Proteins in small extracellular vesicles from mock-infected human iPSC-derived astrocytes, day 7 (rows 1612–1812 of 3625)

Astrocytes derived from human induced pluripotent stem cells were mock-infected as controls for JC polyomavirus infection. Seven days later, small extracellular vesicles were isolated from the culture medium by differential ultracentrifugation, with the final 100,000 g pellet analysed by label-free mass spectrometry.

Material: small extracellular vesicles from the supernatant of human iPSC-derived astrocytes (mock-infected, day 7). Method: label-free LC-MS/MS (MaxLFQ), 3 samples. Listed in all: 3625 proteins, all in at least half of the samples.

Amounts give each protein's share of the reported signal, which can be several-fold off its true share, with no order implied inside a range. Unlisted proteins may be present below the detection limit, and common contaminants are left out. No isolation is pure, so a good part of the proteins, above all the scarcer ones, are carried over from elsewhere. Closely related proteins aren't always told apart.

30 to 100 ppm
ABHD14B (Putative protein-lysine deacylase ABHD14B) [Q96IU4]: usual location: cytoplasm and nucleus; ACO1 (Cytoplasmic aconitate hydratase) [P21399]: usual location: cytoplasm and cytosol; AKAP5 (A-kinase anchor protein 5) [P24588]: usual location: postsynaptic recycling endosome membrane and cell projection; ALYREF (THO complex subunit 4) [Q86V81]: usual location: nucleus and cytoplasm; AMPD2 (AMP deaminase 2) [Q01433]; AP1M1 (AP-1 complex subunit mu-1) [Q9BXS5]: usual location: Golgi and cytoplasmic vesicle; APPL2 (DCC-interacting protein 13-beta) [Q8NEU8]: usual location: early endosome membrane and nucleus; ARHGAP12 (Rho GTPase-activating protein 12) [Q8IWW6]; ARHGAP17 (Rho GTPase-activating protein 17) [Q68EM7]: usual location: membrane and cytoplasm; ARHGAP35 (Rho GTPase-activating protein 35) [Q9NRY4]: usual location: cytoplasm and cytoskeleton; ARHGEF7 (Rho guanine nucleotide exchange factor 7) [Q14155]: usual location: cell junction and focal adhesion; ARPC5L (Actin-related protein 2/3 complex subunit 5-like protein) [Q9BPX5]: usual location: cytoplasm and cytoskeleton; ASAH1 (Acid ceramidase) [Q13510]: usual location: lysosome and secreted; ATRN (Attractin) [O75882]: usual location: cell membrane and secreted.
ATXN10 (Ataxin-10) [Q9UBB4]: usual location: cytoplasm and perinuclear region; BCR (Breakpoint cluster region protein) [P11274]: usual location: postsynaptic density and cell projection; C11orf54 (Ester hydrolase C11orf54) [Q9H0W9]: usual location: nucleus and cytoplasm; CCNY (Cyclin-Y) [Q8ND76]: usual location: cell membrane and nucleus; CCS (Copper chaperone for superoxide dismutase) [O14618]: usual location: cytoplasm; CIAO2B (Cytosolic iron-sulfur assembly component 2B) [Q9Y3D0]: usual location: nucleus and cytoplasm; CLDN6 (Claudin-6) [P56747]: usual location: cell junction and tight junction; CNPY2 (Protein canopy homolog 2) [Q9Y2B0]: usual location: endoplasmic reticulum; COL26A1 (Collagen alpha-1(XXVI) chain) [Q96A83]: usual location: secreted and extracellular space; COPS3 (COP9 signalosome complex subunit 3) [Q9UNS2]: usual location: cytoplasm and nucleus; COPS9 (COP9 signalosome complex subunit 9) [Q8WXC6]: usual location: nucleus and cytoplasm; CORO2B (Coronin-2B) [Q9UQ03]: usual location: cytoplasm and cytoskeleton; CPNE4 (Copine-4) [Q96A23]; CTSB (Cathepsin B) [P07858]: usual location: lysosome and melanosome.
CUL5 (Cullin-5) [Q93034]: usual location: nucleus; DCTN5 (Dynactin subunit 5) [Q9BTE1]: usual location: cytoplasm and cytoskeleton; DCTN6 (Dynactin subunit 6) [O00399]: usual location: cytoplasm and cytoskeleton; DLD (Dihydrolipoyl dehydrogenase, mitochondrial) [P09622]: usual location: mitochondrion and nucleus; DOCK5 (Dedicator of cytokinesis protein 5) [Q9H7D0]: usual location: cytoplasm and cell membrane; DPYS (Dihydropyrimidinase) [Q14117]; ECPAS (Proteasome adapter and scaffold protein ECM29) [Q5VYK3]: usual location: endoplasmic reticulum and endosome; ELAVL1 (ELAV-like protein 1) [Q15717]: usual location: cytoplasm and nucleus; ENPP1 (Ectonucleotide pyrophosphatase/phosphodiesterase family member 1) [P22413]: usual location: cell membrane and basolateral cell membrane; EPN1 (Epsin-1) [Q9Y6I3]: usual location: cytoplasm and cell membrane; EPS15 (Epidermal growth factor receptor substrate 15) [P42566]: usual location: cytoplasm and cell membrane; EVA1A (Protein eva-1 homolog A) [Q9H8M9]: usual location: endoplasmic reticulum and lysosome; EXOC1 (Exocyst complex component 1) [Q9NV70]: usual location: midbody and midbody ring; FRZB (Secreted frizzled-related protein 3) [Q92765]: usual location: secreted.
FUBP3 (Far upstream element-binding protein 3) [Q96I24]: usual location: nucleus; GATD1 (Glutamine amidotransferase-like class 1 domain-containing protein 1) [Q8NB37]: usual location: secreted and early endosome; GFUS (GDP-L-fucose synthase) [Q13630]; GLIPR1 (Glioma pathogenesis-related protein 1) [P48060]: usual location: membrane; GLRX (Glutaredoxin-1) [P35754]: usual location: cytoplasm; GNA12 (Guanine nucleotide-binding protein subunit alpha-12) [Q03113]: usual location: cell membrane and lateral cell membrane; GPHN (Gephyrin) [Q9NQX3]: usual location: postsynaptic cell membrane and cell membrane; GPS1 (COP9 signalosome complex subunit 1) [Q13098]: usual location: cytoplasm and nucleus; GSTM2 (Glutathione S-transferase Mu 2) [P28161]: usual location: cytoplasm; H3C15 (Histone H3.2) [Q71DI3]: usual location: nucleus and chromosome; HADHB (Trifunctional enzyme subunit beta, mitochondrial) [P55084]: usual location: mitochondrion and endoplasmic reticulum; HNRNPDL (Heterogeneous nuclear ribonucleoprotein D-like) [O14979]: usual location: nucleus and cytoplasm; HOOK3 (Protein Hook homolog 3) [Q86VS8]: usual location: cytoplasm and cytoskeleton; HSD17B4 (Peroxisomal multifunctional enzyme type 2) [P51659]: usual location: peroxisome.
ICAM5 (Intercellular adhesion molecule 5) [Q9UMF0]: usual location: membrane; INF2 (Inverted formin-2) [Q27J81]: usual location: cytoplasm and perinuclear region; ITCH (E3 ubiquitin-protein ligase Itchy homolog) [Q96J02]: usual location: cell membrane and cytoplasm; KIF23 (Kinesin-like protein KIF23) [Q02241]: usual location: nucleus and cytoplasm; KIF2A (Kinesin-like protein KIF2A) [O00139]: usual location: cytoplasm and cytoskeleton; LAMA1 (Laminin subunit alpha-1) [P25391]: usual location: secreted and extracellular space; LANCL1 (Glutathione S-transferase LANCL1) [O43813]: usual location: cytoplasm and cell membrane; LZTFL1 (Leucine zipper transcription factor-like protein 1) [Q9NQ48]: usual location: cytoplasm; MAGED2 (Melanoma-associated antigen D2) [Q9UNF1]; MAP2 (Microtubule-associated protein 2) [P11137]: usual location: cytoplasm and cytoskeleton; MAP2K2 (Dual specificity mitogen-activated protein kinase kinase 2) [P36507]: usual location: cytoplasm and membrane; MEGF10 (Multiple epidermal growth factor-like domains protein 10) [Q96KG7]: usual location: cell membrane and cell projection; MMP2 (72 kDa type IV collagenase) [P08253]: usual location: secreted and extracellular space; NAE1 (NEDD8-activating enzyme E1 regulatory subunit) [Q13564]: usual location: cell membrane.
NFASC (Neurofascin) [O94856]: usual location: cell membrane and cell junction; NHLRC2 (NHL repeat-containing protein 2) [Q8NBF2]: usual location: cytoplasm and cytosol; NONO (Non-POU domain-containing octamer-binding protein) [Q15233]: usual location: nucleus and nucleolus; NRG1 (Pro-neuregulin-1, membrane-bound isoform) [Q02297]: usual location: cell membrane and secreted; NSDHL (Sterol-4-alpha-carboxylate 3-dehydrogenase, decarboxylating) [Q15738]: usual location: endoplasmic reticulum and lipid droplet; NT5C (5'(3')-deoxyribonucleotidase, cytosolic type) [Q8TCD5]: usual location: cytoplasm; NTPCR (Cancer-related nucleoside-triphosphatase) [Q9BSD7]; P4HA2 (Prolyl 4-hydroxylase subunit alpha-2) [O15460]: usual location: endoplasmic reticulum; PCDHGC3 (Protocadherin gamma-C3) [Q9UN70]: usual location: cell membrane; PEG10 (Retrotransposon-derived protein PEG10) [Q86TG7]: usual location: extracellular vesicle membrane and cytoplasm; PGM2 (Phosphopentomutase) [Q96G03]: usual location: cytoplasm and cytosol; PI4KA (Phosphatidylinositol 4-kinase alpha) [P42356]: usual location: cytoplasm and cell membrane; PIP4K2C (Phosphatidylinositol 5-phosphate 4-kinase type-2 gamma) [Q8TBX8]: usual location: endoplasmic reticulum and cytoplasm; PIP5K1A (Phosphatidylinositol 4-phosphate 5-kinase type-1 alpha) [Q99755]: usual location: cell membrane and cytoplasm.
PLAT (Tissue-type plasminogen activator) [P00750]: usual location: secreted and extracellular space; PLEKHO1 (Pleckstrin homology domain-containing family O member 1) [Q53GL0]: usual location: cell membrane and nucleus; PLOD2 (Procollagen-lysine,2-oxoglutarate 5-dioxygenase 2) [O00469]: usual location: rough endoplasmic reticulum membrane; PON2 (Serum paraoxonase/arylesterase 2) [Q15165]: usual location: membrane; PPIL3 (Peptidyl-prolyl cis-trans isomerase-like 3) [Q9H2H8]; PRPF19 (Pre-mRNA-processing factor 19) [Q9UMS4]: usual location: nucleus and nucleoplasm; PSMB8 (Proteasome subunit beta type-8) [P28062]: usual location: cytoplasm and nucleus; PTK2 (Focal adhesion kinase 1) [Q05397]: usual location: cell junction and focal adhesion; PTP4A2 (Protein tyrosine phosphatase type IVA 2) [Q12974]: usual location: cell membrane and early endosome; PTPRJ (Receptor-type tyrosine-protein phosphatase eta) [Q12913]: usual location: cell membrane and cell projection; PTPRK (Receptor-type tyrosine-protein phosphatase kappa) [Q15262]: usual location: cell junction and adherens junction; PTTG1IP (Pituitary tumor-transforming gene 1 protein-interacting protein) [P53801]: usual location: membrane and cytoplasm; PXN (Paxillin) [P49023]: usual location: cytoplasm and cytoskeleton; QPRT (Nicotinate-nucleotide pyrophosphorylase [carboxylating]) [Q15274].
RAC3 (Ras-related C3 botulinum toxin substrate 3) [P60763]: usual location: cytoplasm and endomembrane system; SDF4 (45 kDa calcium-binding protein) [Q9BRK5]: usual location: Golgi and cytoplasm; SGPL1 (Sphingosine-1-phosphate lyase 1) [O95470]: usual location: endoplasmic reticulum; SLC2A3/SLC2A14 (Solute carrier family 2, facilitated glucose transporter member 3) [P11169]: usual location: cell membrane and perikaryon; SLC9A1 (Sodium/hydrogen exchanger 1) [P19634]: usual location: cell membrane and basolateral cell membrane; SMOC1 (SPARC-related modular calcium-binding protein 1) [Q9H4F8]: usual location: secreted and extracellular space; SNRNP70 (U1 small nuclear ribonucleoprotein 70 kDa) [P08621]: usual location: nucleus and nucleoplasm; SORBS1 (Sorbin and SH3 domain-containing protein 1) [Q9BX66]: usual location: cell junction and adherens junction; SRP54 (Signal recognition particle subunit SRP54) [P61011]: usual location: nucleus and cytoplasm; STEAP3 (Metalloreductase STEAP3) [Q658P3]: usual location: endosome membrane; SYT11 (Synaptotagmin-11) [Q9BT88]: usual location: cytoplasmic vesicle membrane and perikaryon; SYTL2 (Synaptotagmin-like protein 2) [Q9HCH5]: usual location: cytoplasm and cell membrane; TAB1 (TGF-beta-activated kinase 1 and MAP3K7-binding protein 1) [Q15750]: usual location: cytoplasm and cytosol; TAOK3 (Serine/threonine-protein kinase TAO3) [Q9H2K8]: usual location: cytoplasm and cell membrane.
TNS1 (Tensin-1) [Q9HBL0]: usual location: cell surface and cell junction; TSPAN14 (Tetraspanin-14) [Q8NG11]: usual location: cell membrane; TTN (Titin) [Q8WZ42]: usual location: cytoplasm and nucleus; UBQLN1 (Ubiquilin-1) [Q9UMX0]: usual location: cytoplasm and nucleus; UBXN1 (UBX domain-containing protein 1) [Q04323]: usual location: cytoplasm; UROD (Uroporphyrinogen decarboxylase) [P06132]: usual location: cytoplasm and cytosol; UXS1 (UDP-glucuronic acid decarboxylase 1) [Q8NBZ7]: usual location: Golgi.

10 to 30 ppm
ACAT1 (Acetyl-CoA acetyltransferase, mitochondrial) [P24752]: usual location: mitochondrion; ADK (Adenosine kinase) [P55263]: usual location: nucleus and cytoplasm; AIFM1 (Apoptosis-inducing factor 1, mitochondrial) [O95831]: usual location: mitochondrion and cytoplasm; ALAD (Delta-aminolevulinic acid dehydratase) [P13716]: usual location: cytoplasm and cytosol; ANKRD13A (Ankyrin repeat domain-containing protein 13A) [Q8IZ07]: usual location: cell membrane and late endosome; ATL3 (Atlastin-3) [Q6DD88]: usual location: endoplasmic reticulum; ATP6V1C1 (V-type proton ATPase subunit C 1) [P21283]: usual location: cytoplasmic vesicle and secretory vesicle; BAG2 (BAG family molecular chaperone regulator 2) [O95816].
BMPR2 (Bone morphogenetic protein receptor type-2) [Q13873]: usual location: cell membrane; CBX5 (Chromobox protein homolog 5) [P45973]: usual location: nucleus and chromosome; CDC42BPA (Serine/threonine-protein kinase MRCK alpha) [Q5VT25]: usual location: cytoplasm and cell projection; CHMP2B (Charged multivesicular body protein 2b) [Q9UQN3]: usual location: cytoplasm and cytosol; CIB1 (Calcium and integrin-binding protein 1) [Q99828]: usual location: membrane and cell membrane; COPS7A (COP9 signalosome complex subunit 7a) [Q9UBW8]: usual location: cytoplasm and nucleus; CSK (Tyrosine-protein kinase CSK) [P41240]: usual location: cytoplasm and cell membrane; DLGAP4 (Disks large-associated protein 4) [Q9Y2H0]: usual location: membrane.
DNAJC3 (DnaJ homolog subfamily C member 3) [Q13217]: usual location: endoplasmic reticulum; DTD1 (D-aminoacyl-tRNA deacylase 1) [Q8TEA8]: usual location: nucleus and cytoplasm; EDC4 (Enhancer of mRNA-decapping protein 4) [Q6P2E9]: usual location: cytoplasm and p-body; EMILIN1 (EMILIN-1) [Q9Y6C2]: usual location: secreted and extracellular space; ENG (Endoglin) [P17813]: usual location: cell membrane; GCAT (2-amino-3-ketobutyrate coenzyme A ligase, mitochondrial) [O75600]: usual location: mitochondrion and nucleus; GMPPB (Mannose-1-phosphate guanylyltransferase catalytic subunit beta) [Q9Y5P6]: usual location: cytoplasm; GNL1 (Guanine nucleotide-binding protein-like 1) [P36915].
GOT2 (Aspartate aminotransferase, mitochondrial) [P00505]: usual location: mitochondrion and cell membrane; HMGB1 (High mobility group protein B1) [P09429]: usual location: nucleus and chromosome; HNRNPH3 (Heterogeneous nuclear ribonucleoprotein H3) [P31942]: usual location: nucleus; IKBIP (Inhibitor of nuclear factor kappa-B kinase-interacting protein) [Q70UQ0]: usual location: endoplasmic reticulum; IPO7 (Importin-7) [O95373]: usual location: cytoplasm and nucleus; KIF1A (Kinesin-like protein KIF1A) [Q12756]: usual location: cytoplasm and cytoskeleton; KYAT3 (Kynurenine--oxoglutarate transaminase 3) [Q6YP21]; LOX (Protein-lysine 6-oxidase) [P28300]: usual location: secreted and extracellular space.
LRRC40 (Leucine-rich repeat-containing protein 40) [Q9H9A6]; LRRC4B (Leucine-rich repeat-containing protein 4B) [Q9NT99]: usual location: membrane and presynaptic cell membrane; LSM3 (U6 snRNA-associated Sm-like protein LSm3) [P62310]: usual location: nucleus; LSS (Lanosterol synthase) [P48449]: usual location: endoplasmic reticulum; MTMR2 (Phosphatidylinositol-3,5-bisphosphate 3-phosphatase MTMR2) [Q13614]: usual location: cytoplasm and early endosome membrane; MXRA7 (Matrix-remodeling-associated protein 7) [P84157]: usual location: membrane; MYH14 (Myosin-14) [Q7Z406]; NHSL1 (NHS-like protein 1) [Q5SYE7].
NUDCD2 (NudC domain-containing protein 2) [Q8WVJ2]: usual location: chromosome and centromere; OGA (Protein O-GlcNAcase) [O60502]: usual location: nucleus and cytoplasm; OPA1 (Dynamin-like GTPase OPA1, mitochondrial) [O60313]: usual location: mitochondrion; PDZD11 (PDZ domain-containing protein 11) [Q5EBL8]: usual location: secreted and cytoplasm; PELI1 (E3 ubiquitin-protein ligase pellino homolog 1) [Q96FA3]: usual location: chromosome; PPM1F (Protein phosphatase 1F) [P49593]; PPP1R14B (Protein phosphatase 1 regulatory subunit 14B) [Q96C90]: usual location: cytoplasm; PPP2R5D (Serine/threonine-protein phosphatase 2A 56 kDa regulatory subunit delta isoform) [Q14738]: usual location: cytoplasm and nucleus.
PPP3R1 (Calcineurin subunit B type 1) [P63098]: usual location: cytoplasm and cytosol; PRAF2 (PRA1 family protein 2) [O60831]: usual location: endosome membrane; PSMB9 (Proteasome subunit beta type-9) [P28065]: usual location: cytoplasm and nucleus; PTRHD1 (Putative peptidyl-tRNA hydrolase PTRHD1) [Q6GMV3]; PURA (Transcriptional activator protein Pur-alpha) [Q00577]: usual location: nucleus; RAB3GAP1 (Rab3 GTPase-activating protein catalytic subunit) [Q15042]: usual location: cytoplasm and endoplasmic reticulum; RAB4A (Ras-related protein Rab-4A) [P20338]: usual location: membrane and cytoplasm; RIC8A (Chaperone Ric-8A) [Q9NPQ8]: usual location: cytoplasm and cell cortex.
RPE (Ribulose-phosphate 3-epimerase) [Q96AT9]; RPS29 (Small ribosomal subunit protein uS14) [P62273]: usual location: cytoplasm and cytosol; SEC16A (Protein transport protein Sec16A) [O15027]: usual location: endoplasmic reticulum and Golgi; SEPTIN8 (Septin-8) [Q92599]: usual location: cytoplasm and cytoskeleton; SLC12A4 (Solute carrier family 12 member 4) [Q9UP95]: usual location: cell membrane; SLC25A3 (Solute carrier family 25 member 3) [Q00325]: usual location: mitochondrion; SMAD1 (Mothers against decapentaplegic homolog 1) [Q15797]: usual location: cytoplasm and nucleus; SPART (Spartin) [Q8N0X7]: usual location: cytoplasm and midbody.
SRGAP3 (SLIT-ROBO Rho GTPase-activating protein 3) [O43295]; SRM (Spermidine synthase) [P19623]; SRP19 (Signal recognition particle 19 kDa protein) [P09132]: usual location: cytoplasm and nucleus; STRN (Striatin) [O43815]: usual location: cytoplasm and membrane; STX1B (Syntaxin-1B) [P61266]: usual location: membrane and nucleus; SUMF2 (Inactive C-alpha-formylglycine-generating enzyme 2) [Q8NBJ7]: usual location: endoplasmic reticulum; SVIL (Supervillin) [O95425]: usual location: cell membrane and cytoplasm; TBC1D10A (TBC1 domain family member 10A) [Q9BXI6]: usual location: cell projection and microvillus.
TBC1D10B (TBC1 domain family member 10B) [Q4KMP7]: usual location: cytoplasm and cell membrane; TFG (Protein TFG) [Q92734]: usual location: endoplasmic reticulum; TMX3 (Protein disulfide-isomerase TMX3) [Q96JJ7]: usual location: endoplasmic reticulum; TTYH2 (Protein tweety homolog 2) [Q9BSA4]: usual location: cell membrane; UBE2O ((E3-independent) E2 ubiquitin-conjugating enzyme) [Q9C0C9]: usual location: cytoplasm and nucleus; UBTD2 (Ubiquitin domain-containing protein 2) [Q8WUN7]: usual location: cytoplasm; WASL (Actin nucleation-promoting factor WASL) [O00401]: usual location: cytoplasm and cytoskeleton; WDFY1 (WD repeat and FYVE domain-containing protein 1) [Q8IWB7]: usual location: early endosome.
WDR37 (WD repeat-containing protein 37) [Q9Y2I8]: usual location: cytoplasm and nucleus; WDR44 (WD repeat-containing protein 44) [Q5JSH3]: usual location: cytoplasm and cytosol.